**Azelaic acid (entries 1 to 152 of 305)**

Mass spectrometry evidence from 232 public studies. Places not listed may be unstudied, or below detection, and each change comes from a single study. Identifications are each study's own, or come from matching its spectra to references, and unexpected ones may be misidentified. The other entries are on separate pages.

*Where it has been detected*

• blood plasma (Homo sapiens)  24 studies
• blood serum (Homo sapiens)  15 studies
• feces (Homo sapiens)  13 studies
• feces (Mus musculus)  10 studies
• blood serum (Mus musculus)  10 studies
• urine (Homo sapiens)  9 studies
• blood plasma (Mus musculus)  9 studies
• cecal contents (Mus musculus)  9 studies
• liver (Mus musculus)  8 studies
• stool (Homo sapiens)  4 studies
• feces (microbial community with Homo sapiens)  4 studies
• urine (Mus musculus)  3 studies
• heart (Mus musculus)  3 studies
• blood plasma (Rattus norvegicus)  3 studies
• skeletal muscle (Bos taurus)  2 studies
• larva (Danio rerio)  2 studies
• skin (Homo sapiens)  2 studies
• blood (Homo sapiens)  2 studies
• fibroblasts (Homo sapiens)  2 studies
• HEK293T cells (Homo sapiens)  2 studies
• CD8 T cells (Mus musculus)  2 studies
• bone marrow-derived macrophages (Mus musculus)  2 studies
• small intestine contents (Mus musculus)  2 studies
• skeletal muscle (Mus musculus)  2 studies
• urine (Mus musculus with Clostridium sporogenes)  2 studies
• hippocampus (Mus musculus)  2 studies
• cecum (Mus musculus)  2 studies
• colon contents (Mus musculus)  2 studies
• blood serum (Rattus norvegicus)  2 studies
• feces (microbial community with Mus musculus)  2 studies
• plant tissue (Aconitum carmichaelii)  1 study
• eggs (Aedes albopictus)  1 study
• several tissues (Allium macrostemon)  1 study
• plant tissue (Amorpha fruticosa)  1 study
• whole plant (Arabidopsis thaliana)  1 study
• inflorescence (Arabidopsis thaliana)  1 study
• leaf (Arabidopsis thaliana)  1 study
• root (Arabidopsis thaliana)  1 study
• mixed tissues (Ardisia japonica)  1 study
• plant tissue (Astragalus membranaceus)  1 study
• plant tissue (Bassia scoparia)  1 study
• plant tissue (Bergenia purpurascens)  1 study
• plant tissue (Boehmeria nivea)  1 study
• aortic endothelial cells (Bos taurus)  1 study
• whole animal (Caenorhabditis elegans)  1 study
• several tissues (Callistemon rigidus)  1 study
• plant tissue (Calystegia hederacea)  1 study
• cultured cells (Candida albicans)  1 study
• blood serum (Canis lupus familiaris)  1 study
• duodenum (Canis lupus familiaris)  1 study
• ileum (Canis lupus familiaris)  1 study
• colon (Canis lupus familiaris)  1 study
• rectum (Canis lupus familiaris)  1 study
• multiple tissues (Canna indica)  1 study
• blood plasma (Capra hircus)  1 study
• milk (Capra hircus)  1 study
• hemolymph (Cherax tenuimanus)  1 study
• plant tissue (Clematis chinensis)  1 study
• plant tissue (Coffea arabica)  1 study
• plant tissue (Coptis chinensis)  1 study
• mother bulb (Corydalis yanhusuo)  1 study
• son bulb (Corydalis yanhusuo)  1 study
• mixed tissues (Crataegus pinnatifida)  1 study
• cultured cells (Cryptococcus neoformans)  1 study
• pickles (Cucumis sativus)  1 study
• plant tissue (Cycas revoluta)  1 study
• brain (Danio rerio)  1 study
• eye (Danio rerio)  1 study
• fin (Danio rerio)  1 study
• heart (Danio rerio)  1 study
• intestine (Danio rerio)  1 study
• liver (Danio rerio)  1 study
• muscle (Danio rerio)  1 study
• blood serum (Danio rerio)  1 study
• whole body (Drosophila melanogaster)  1 study
• head (Drosophila melanogaster)  1 study
• whole body (Drosophila pseudoobscura)  1 study
• whole body (Drosophila sechellia)  1 study
• whole body (Drosophila simulans)  1 study
• fruit (Eriobotrya japonica)  1 study
• plant tissue (Erythrina variegata)  1 study
• biofilm (Escherichia coli)  1 study
• cultured cells (Escherichia coli)  1 study
• colonized wood (Exidia glandulosa with Fagus sylvatica)  1 study
• leaf (Gastrolobium bilobum)  1 study
• infant stool (Homo sapiens)  1 study
• colon (Homo sapiens)  1 study
• pancreas (Homo sapiens)  1 study
• cerebrospinal fluid (Homo sapiens)  1 study
• keratinocytes (Homo sapiens)  1 study
• melanoma cells (Homo sapiens)  1 study
• sputum (Homo sapiens)  1 study
• pancreatic cyst fluid (Homo sapiens)  1 study
• BeWo cells (Homo sapiens)  1 study
• pluripotent stem cells (Homo sapiens)  1 study
• induced neurons (Homo sapiens)  1 study
• muscle (Homo sapiens)  1 study
• blood serum (Homo sapiens with Plasmodium falciparum)  1 study
• liver (Homo sapiens)  1 study
• breast milk (Homo sapiens)  1 study
• xenograft tumor (Homo sapiens with Mus musculus)  1 study
• HOG cells (Homo sapiens)  1 study
• MOLM-13 cells (Homo sapiens)  1 study
• saliva (Homo sapiens)  1 study
• intestinal lumen (Homo sapiens)  1 study
• neutrophils (Homo sapiens)  1 study
• thyroid (Homo sapiens)  1 study
• amniotic fluid (Homo sapiens)  1 study
• cerebellum (Homo sapiens)  1 study
• inferior temporal gyrus (Homo sapiens)  1 study
• colorectal cancer cells (Homo sapiens)  1 study
• JHOC-5 cells (Homo sapiens)  1 study
• U2OS cells (Homo sapiens)  1 study
• A549 cells (Homo sapiens)  1 study
• vitreous humor (Homo sapiens)  1 study
• IMR-90 cells (Homo sapiens)  1 study
• lymphoblastoid cell lines (Homo sapiens)  1 study
• glioma stem cells (Homo sapiens)  1 study
• embryo (Hordeum vulgare)  1 study
• plant tissue (Ilex latifolia)  1 study
• plant tissue (Juncus setchuensis)  1 study
• plant tissue (Laurus nobilis)  1 study
• whole plant (Leonurus japonicus)  1 study
• plant tissue (Lycium chinense)  1 study
• plant tissue (Lygodium japonicum)  1 study
• liver (Macaca fascicularis)  1 study
• blood serum (Macaca fascicularis)  1 study
• hepatic portal vein serum (Macaca fascicularis)  1 study
• silage (Medicago sativa)  1 study
• cecal contents (Mesocricetus auratus)  1 study
• blood plasma (Mirounga angustirostris)  1 study
• colonized wood (Mucidula mucida with Fagus sylvatica)  1 study
• gut (Mus musculus)  1 study
• feces (Mus musculus with Bacteroides acidifaciens)  1 study
• feces (Mus musculus with Clostridia)  1 study
• feces (Mus musculus with Escherichia coli)  1 study
• NIH-3T3 cells (Mus musculus)  1 study
• glioblastoma neurospheres (Mus musculus)  1 study
• placenta (Mus musculus)  1 study
• kidney (Mus musculus)  1 study
• cecal contents (Mus musculus with Clostridioides difficile)  1 study
• lung (Mus musculus)  1 study
• blood (Mus musculus)  1 study
• kidney cortex (Mus musculus)  1 study
• soft tissue sarcoma (Mus musculus)  1 study
• cecal contents (Mus musculus with Bacteroides thetaiotaomicron with Collinsella aerofaciens with Eubacterium rectale with Parabacteroides distasonis with Edwardsiella tarda)  1 study
• cecal contents (Mus musculus with Bacteroides thetaiotaomicron with Collinsella aerofaciens with Eubacterium rectale with Parabacteroides distasonis with Edwardsiella tarda with Clostridium sporogenes)  1 study
• cecal contents (Mus musculus with Bacteroides thetaiotaomicron)  1 study
• cecal contents (Mus musculus with Clostridium sporogenes)  1 study
• feces (Mus musculus with Bacteroides thetaiotaomicron with Collinsella aerofaciens with Eubacterium rectale with Parabacteroides distasonis with Edwardsiella tarda)  1 study
• feces (Mus musculus with Bacteroides thetaiotaomicron with Collinsella aerofaciens with Eubacterium rectale with Parabacteroides distasonis with Edwardsiella tarda with Clostridium sporogenes)  1 study
• feces (Mus musculus with Bacteroides thetaiotaomicron)  1 study